**RNA-binding protein with serine-rich domain 1 (RNPS1), Homo sapiens (entries 1 to 275 of 827)**

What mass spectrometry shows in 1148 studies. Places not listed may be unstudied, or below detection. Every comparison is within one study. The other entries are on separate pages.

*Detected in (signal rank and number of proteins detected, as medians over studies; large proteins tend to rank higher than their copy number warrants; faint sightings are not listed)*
Flp-In 293 cells: #310 of 7700 (1 study)
aortic smooth muscle cells: #270 of 5300 (1 study)
VL-17A cells: #300 of 6100 (1 study)
NBL-S cells: #250 of 3900 (1 study)
HSC-6 cells: #240 of 3200 (1 study)
LP-1 cells: #410 of 8100 (1 study)
QBI-293 cells: #400 of 7000 (1 study)
OPM-2 cells: #440 of 8100 (1 study)
skin tumor: #410 of 6500 (1 study)
Merkel cell carcinoma xenograft tumor (Homo sapiens with Mus musculus): #530 of 11000 (1 study)
NLF cells: #310 of 3600 (1 study)
medulloblastoma tumor: #480 of 8300 (1 study)
diffuse intrinsic pontine glioma cells: #280 of 2600 (1 study)
intermediate monocytes: #350 of 4100 (1 study)
HK-2 cells: #380 of 4600 (2 studies, 230 to 520)
kidney organoids: #370 of 3800 (2 studies, 330 to 400)
SCC-25 cells: #360 of 3300 (1 study)
medulloblastoma: #590 of 7700 (2 studies, 460 to 710)
HEK293 Flp-In cells: #620 of 8400 (1 study)
brain endothelial cells: #640 of 8500 (1 study)
pluripotent stem cells: #520 of 5600 (1 study)
pancreatic cancer cells: #560 of 6300 (3 studies, 540 to 680)
kidney endothelial cells: #660 of 8500 (1 study)
SK-N-BE(2)-C cells: #500 of 4700 (1 study)
T-REx-293 cells: #620 of 7100 (2 studies, 590 to 650)
KM12C cells: #610 of 6800 (1 study)
trophectoderm-like cells: #700 of 8600 (1 study)
chronic lymphocytic leukemia cells: #480 of 4000 (2 studies, 260 to 710)
prostate cancer cells: #700 of 8400 (2 studies, 430 to 980)
AML cells: #600 of 5800 (4 studies, 380 to 3400)
lung endothelial cells: #730 of 8500 (1 study)
AGS cells: #580 of 5300 (3 studies, 520 to 1300)
iPSC-derived dopaminergic neurons: #750 of 8800 (1 study)
colon cancer cells: #650 of 6100 (1 study)
T-ALL cells: #580 of 4800 (2 studies, 53 to 1100)
HMC3 cells: #760 of 8100 (2 studies, 720 to 790)
KM12SM cells: #700 of 6700 (1 study)
NCI-H292 cells: #670 of 6000 (1 study)
aortic endothelial cells: #810 of 8600 (1 study)
EA.hy926 cells: #790 of 7900 (2 studies, 610 to 970)
peripheral blood AML blasts: #660 of 5500 (1 study)
ACH-3P cells: #460 of 2600 (1 study)
A673 cells: #700 of 5900 (2 studies, 540 to 850)
SK-MEL-147 cells: #810 of 8000 (1 study)
OMM2.3 cells: #520 of 3300 (1 study)
AMO-1 cells: #580 of 3900 (2 studies, 460 to 690)
MO3.13 cells: #350 of 1400 (2 studies, 240 to 470)
cortical plate: #470 of 2600 (1 study)
BeWo b30 cells: #590 of 4000 (1 study)
BLM cells: #820 of 7700 (1 study)
liver endothelial cells: #880 of 8400 (1 study)
SK-MEL-2 cells: #870 of 8000 (1 study)
ventricular zone: #490 of 2600 (1 study)
cardiac endothelial cells: #890 of 8400 (1 study)
BE(2)-C cells: #720 of 5400 (2 studies, 540 to 900)
LPS141 cells: #880 of 8200 (1 study)
H441 cells: #880 of 7600 (3 studies, 530 to 1600)
blood outgrowth endothelial cells: #920 of 8300 (1 study)
iPSC-derived cardiomyocyte differentiation culture: #670 of 4400 (1 study)
BT-474 cells: #790 of 6100 (3 studies, 740 to 950)
CD8+ CAR-T cells: #810 of 6400 (1 study)
spleen: #580 of 3200 (1 study)
D283 Med cells: #1000 of 9600 (1 study)
endothelial colony forming cells: #940 of 8300 (1 study)
TEX cells: #860 of 6800 (1 study)
MD55A3 cells: #930 of 7700 (1 study)
LN-18 cells: #500 of 2300 (1 study)
AML blasts: #820 of 5800 (2 studies, 530 to 1100)
NCI-H23 cells: #840 of 6100 (2 studies, 540 to 1100)
Purkinje cells: #630 of 3400 (1 study)
SU-DIPGXIII cells: #550 of 2600 (1 study)
HMy2.C1R cells: #960 of 7700 (1 study)
HEK293 cells: #850 of 6000 (46 studies, middle half 600 to 1300)
Jurkat cells: #830 of 5600 (19 studies, middle half 650 to 1100)
HepG2 cells: #860 of 6000 (20 studies, middle half 560 to 1600)
SUM159PT cells: #830 of 5500 (5 studies, 510 to 2000)
RPMI-8226 cells: #780 of 4900 (3 studies, 490 to 1500)
MelJuSo cells: #800 of 5000 (2 studies, 480 to 1100)
A2780 cells: #970 of 7300 (3 studies, 890 to 1500)
H460 cells: #780 of 4800 (2 studies, 750 to 820)
SUP-T1 cells: #600 of 2700 (2 studies, 530 to 660)
mobilized peripheral blood CD34+ cells: #1000 of 8300 (1 study)
RD cells: #1000 of 7700 (2 studies, 950 to 1100)
brainstem organoids: #640 of 3000 (1 study)
CD4+ CAR-T cells: #830 of 5100 (1 study)
1321N1 cells: #1200 of 11000 (1 study)
hCMEC/D3 cells: #870 of 5500 (2 studies, 840 to 910)
iPSC-derived astrocytes: #980 of 6800 (4 studies, 780 to 3000)
RH36 cells: #770 of 4300 (1 study)
HEK293T cells: #870 of 5400 (44 studies, middle half 600 to 1400)
glioma stem cells: #1000 of 7000 (3 studies, 910 to 1500)
iPSC-derived midbrain progenitor cells: #990 of 6700 (1 study)
LS174T cells: #840 of 4700 (2 studies, 490 to 1200)
induced neurons: #1000 of 6700 (4 studies, 840 to 3000)
proximal tubular epithelial cells: #980 of 6400 (1 study)
NCI-H2030 cells: #990 of 6500 (2 studies, 760 to 1200)
KM12 cells: #920 of 5500 (2 studies, 330 to 1500)
SH-SY5Y cells: #1000 of 7100 (15 studies, middle half 830 to 1600)
EBC-1 cells: #880 of 5000 (2 studies, 840 to 920)
colon organoids: #870 of 4800 (2 studies, 800 to 940)
MV4-11 cells: #1000 of 6700 (5 studies, 330 to 1800)
umbilical vein endothelial cells: #920 of 5400 (5 studies, 670 to 2200)
OV231 cells: #1100 of 7200 (1 study)
K562 cells: #980 of 6000 (22 studies, middle half 680 to 1500)
cerebral organoids: #930 of 5400 (9 studies, middle half 580 to 1100)
SK-MEL-239 cells: #870 of 4700 (1 study)
EGI-1 cells: #990 of 5800 (1 study)
leukemic stem/progenitor cells: #1100 of 7800 (1 study)
H1299 cells: #1100 of 7300 (3 studies, 960 to 3700)
induced pluripotent stem cells: #1100 of 7300 (18 studies, middle half 620 to 1500)
BEAS-2B cells: #940 of 5100 (2 studies, 820 to 1100)
HT-29 cells: #1100 of 7100 (6 studies, 470 to 4200)
HAP1 cells: #1100 of 7000 (12 studies, middle half 650 to 1500)
hematopoietic stem cells: #780 of 3500 (1 study)
acute myeloid leukemia cells: #880 of 4300 (1 study)
HEL cells: #990 of 5500 (1 study)
B cells: #660 of 2400 (2 studies, 430 to 900)
NCI-H1975 cells: #1000 of 5500 (2 studies, 960 to 1000)
prostate cancer organoids: #1200 of 7100 (1 study)
JHOC-5 cells: #1100 of 6900 (2 studies, 480 to 1800)
UMRC-2 cells: #670 of 2400 (1 study)
fibroblasts: #940 of 4700 (5 studies, 330 to 4500)
iPSC-derived podocytes: #810 of 3400 (1 study)
OE33 cells: #940 of 4600 (2 studies, 580 to 1300)
breast cell lines: #680 of 2300 (1 study)
SW480 cells: #1100 of 6700 (8 studies, middle half 920 to 1600)
22Rv1 cells: #1000 of 5100 (8 studies, middle half 800 to 1600)
embryonic stem cells: #1200 of 7100 (6 studies, 480 to 3400)
KARPAS-45 cells: #830 of 3400 (1 study)
cardiac microtissue: #820 of 3300 (1 study)
HT-1080 cells: #1000 of 5000 (5 studies, 800 to 3000)
Huh7 xenograft tumor (Homo sapiens with Mus musculus): #960 of 4400 (1 study)
Huh7 cells: #1200 of 7000 (12 studies, middle half 850 to 1600)
BT40 cells: #980 of 4600 (1 study)
A375R cells: #1100 of 5600 (1 study)
MOLM-13 cells: #1000 of 4800 (4 studies, 910 to 2200)
1411H cells: #660 of 2100 (1 study)
pericytes (Homo sapiens with Severe acute respiratory syndrome coronavirus 2): #1200 of 6500 (1 study)
SeAx cells: #860 of 3500 (1 study)
glioblastoma stem cells: #800 of 2900 (2 studies, 530 to 1100)
P12-ICHIKAWA cells: #860 of 3300 (1 study)
OVCAR-3 cells: #1300 of 7300 (3 studies, 780 to 1800)
SW620 cells: #1100 of 5000 (6 studies, 790 to 2500)
CuFi-5 cells: #910 of 3700 (1 study)
ALL-SIL cells: #870 of 3300 (1 study)
cultured cancer cells: #1400 of 8300 (1 study)
PEO1 cells: #1200 of 6300 (1 study)
neural progenitor cells: #1000 of 4700 (4 studies, 590 to 1600)
CD4+ T cells: #1100 of 5200 (4 studies, 340 to 1300)
olfactory neuroepithelial cells: #830 of 2900 (1 study)
iPSC-derived neurons: #1300 of 6800 (6 studies, 630 to 4400)
AC16 cells: #1200 of 6500 (2 studies, 890 to 1600)
OVCAR-8 cells: #1200 of 6000 (3 studies, 770 to 2800)
CCRF-CEM cells: #940 of 3600 (1 study)
LOUCY cells: #940 of 3600 (1 study)
jejunal enteroids: #1300 of 6700 (1 study)
pancreatic neuroendocrine neoplasm: #1300 of 7000 (1 study)
HPB-ALL cells: #890 of 3200 (1 study)
Calu-3 cells: #1400 of 7400 (2 studies, 510 to 2200)
BJ-5ta cells: #1300 of 6400 (1 study)
iPSC-derived cardiac cells: #1300 of 6800 (1 study)
imBMEP-A cells: #940 of 3500 (1 study)
MCF-7 cells: #1100 of 4600 (29 studies, middle half 790 to 1500)
brain organoids (Homo sapiens with Oropouche virus): #1200 of 5200 (1 study)
IMR-32 cells: #900 of 3200 (1 study)
gastric cancer cell lines: #1400 of 7500 (1 study)
HL-60 cells: #1200 of 5300 (5 studies, 300 to 2600)
breast tumor: #1100 of 4600 (5 studies, 300 to 2400)
MRC-5 cells: #950 of 3500 (1 study)
T cells: #990 of 3700 (7 studies, 300 to 1700)
germinal vesicle oocytes: #1300 of 6000 (1 study)
iPSC-derived endothelial cells: #1300 of 6700 (1 study)
peripheral blood leukemia cells: #1200 of 5600 (3 studies, 690 to 1300)
451Lu cells: #1000 of 4000 (1 study)
CD8+ T cell clones: #880 of 2800 (1 study)
SW1990 cells: #1400 of 7000 (1 study)
epidermis of skin equivalent: #1000 of 3700 (1 study)
pericytes (Homo sapiens with Human immunodeficiency virus 1 with Severe acute respiratory syndrome coronavirus 2): #1300 of 6500 (1 study)
HUVEC-CS cells: #1300 of 5900 (1 study)
oral squamous cell carcinoma: #1100 of 4600 (1 study)
peripheral blood leukocytes: #1100 of 4100 (1 study)
RMG-1 cells: #850 of 2500 (1 study)
H1975 cells: #920 of 3000 (1 study)
HSMM-C3 cells: #1100 of 4100 (1 study)
MIA PaCa-2 cells: #1300 of 5600 (10 studies, middle half 1100 to 2000)
memory T cells: #1300 of 5500 (1 study)
HSB-2 cells: #980 of 3300 (1 study)
naive T cells: #1300 of 5400 (1 study)
H9 embryonic stem cells: #1200 of 4600 (1 study)
amniotic fluid cells: #890 of 2700 (1 study)
iPSC-derived cardiomyocytes: #1200 of 4600 (8 studies, middle half 720 to 2000)
LGG275 astrocytoma cells: #1200 of 5300 (1 study)
intestinal organoid monolayers (Homo sapiens with microbial community): #1400 of 6300 (1 study)
CD34+ hematopoietic stem/progenitor cells: #1400 of 7000 (1 study)
A375 cells: #1300 of 5900 (14 studies, middle half 940 to 1600)
transplanted colon organoids: #1200 of 4700 (1 study)
MEG-01 cells: #1500 of 7300 (2 studies, 650 to 2300)
H4 cells: #1200 of 5100 (1 study)
NT2-D1 cells: #1200 of 4800 (1 study)
SW48 cells: #1000 of 3400 (1 study)
Huh7 cells (Homo sapiens with Dengue virus): #750 of 1800 (1 study)
DLD-1 cells: #1100 of 3800 (9 studies, middle half 960 to 1200)
astrocytes (Homo sapiens with Human immunodeficiency virus 1 with Severe acute respiratory syndrome coronavirus 2): #1300 of 5600 (1 study)
Expi293F cells: #1000 of 3400 (1 study)
SK-MEL-28 cells: #1500 of 7000 (2 studies, 1200 to 1700)
PeTa cells: #1100 of 3700 (1 study)
intestine: #820 of 2200 (1 study)
NCI-H660 cells: #1700 of 9500 (1 study)
HepAD38 cells: #1200 of 4400 (1 study)
articular chondrocytes: #1500 of 7200 (1 study)
PEER cells: #1000 of 3400 (1 study)
Ramos cells: #1200 of 4500 (5 studies, 630 to 1600)
jejunal enterocytes: #1400 of 6200 (1 study)
Panc-1 cells: #1500 of 6600 (5 studies, 710 to 2400)
SNU-387 cells: #1400 of 6300 (2 studies, 960 to 1900)
MM.1S cells: #1400 of 5600 (8 studies, middle half 1100 to 1700)
SK-HEP-1 cells: #1100 of 3600 (1 study)
MDA-MB-415 cells: #1100 of 4000 (1 study)
regulatory T cells: #1000 of 3100 (1 study)
astrocytes (Homo sapiens with Severe acute respiratory syndrome coronavirus 2): #1400 of 5600 (1 study)
tumor pericytes: #1400 of 5600 (1 study)
SK-N-BE(2) cells (Homo sapiens with Human alphaherpesvirus 3): #1400 of 5600 (1 study)
HPNE cells: #1300 of 4900 (1 study)
OCI-AML3 cells: #1300 of 5100 (2 studies, 740 to 1900)
choroid plexus organoids: #1500 of 6300 (1 study)
DKFZ-BT40 cells: #1400 of 5600 (1 study)
ERα-CALUX cells: #1300 of 4700 (1 study)
glioblastoma primary cells: #1000 of 3200 (1 study)
THP-1 macrophages: #1300 of 4800 (8 studies, middle half 1200 to 1400)
iPSC-derived cardioids: #1200 of 4600 (1 study)
NB4 cells: #1300 of 4900 (2 studies, 930 to 1700)
SET-2 cells: #1400 of 5900 (1 study)
patient-derived glioblastoma cells: #1200 of 4100 (1 study)
placental villi: #1100 of 3200 (1 study)
MOLT-16 cells: #1100 of 3400 (1 study)
neural stem cell spheroids: #960 of 2600 (1 study)
A431 cells: #1500 of 6200 (4 studies, 1000 to 1500)
LS180 cells: #2000 of 11000 (1 study)
iPSC-derived skeletal muscle cells: #640 of 1200 (1 study)
ARPE-19 cells: #1500 of 6600 (2 studies, 1000 to 2100)
WPMY-1 cells: #1000 of 3100 (1 study)
SK-OV-3 cells: #1100 of 3400 (6 studies, 350 to 2200)
HaCaT cells: #1100 of 3200 (8 studies, middle half 860 to 1400)
C3A cells: #1100 of 3400 (1 study)
cardiac organoids: #1400 of 5200 (2 studies, 970 to 1800)
CD34+ bone marrow cells: #1200 of 4100 (1 study)
DKFZ-BT66 cells: #1400 of 5700 (1 study)
RKO cells: #1400 of 5200 (9 studies, middle half 990 to 1700)
NCI-H1650 cells: #1100 of 3300 (1 study)
IGROV1 cells: #1400 of 5200 (1 study)
urothelial tumoroids: #1200 of 3800 (1 study)
SCaBER cells: #1400 of 5400 (1 study)
LUHMES cells: #1300 of 4700 (2 studies, 730 to 1900)
placental villi (Homo sapiens with Zika virus): #1100 of 3200 (1 study)
conventional CD4+ T cells: #1100 of 3000 (1 study)
LNCaP-abl cells: #840 of 1900 (1 study)
bronchial epithelial cells: #1200 of 3700 (3 studies, 300 to 2600)
RCC4 cells: #1600 of 6300 (1 study)
N/TERT-1 keratinocytes: #1600 of 6900 (1 study)
IMR-90 cells: #1700 of 7500 (1 study)
SF188 cells: #1000 of 2800 (1 study)
thymus: #1100 of 3100 (1 study)
trophectoderm stem cells: #1100 of 3000 (1 study)
endothelial cells: #1000 of 2700 (2 studies, 170 to 1900)
LM3 cells: #1500 of 5300 (1 study)
pelvis: #1500 of 5400 (1 study)
MCF10A cells: #1200 of 3400 (9 studies, middle half 1000 to 1200)
U2OS cells: #1500 of 5400 (17 studies, middle half 1300 to 2200)
HCT116 cells: #1400 of 5100 (34 studies, middle half 1000 to 1800)
293T cells: #1500 of 5400 (2 studies, 880 to 2100)
trophoblast stem cells: #1500 of 5200 (2 studies, 690 to 2200)
CD8+ T cells: #1000 of 2600 (3 studies, 800 to 1100)
SK-BR-3 cells: #1500 of 5600 (3 studies, 1000 to 2400)
lymphoma cell lines: #1900 of 9100 (1 study)
CD4+CCR6+ T cells: #1400 of 5000 (1 study)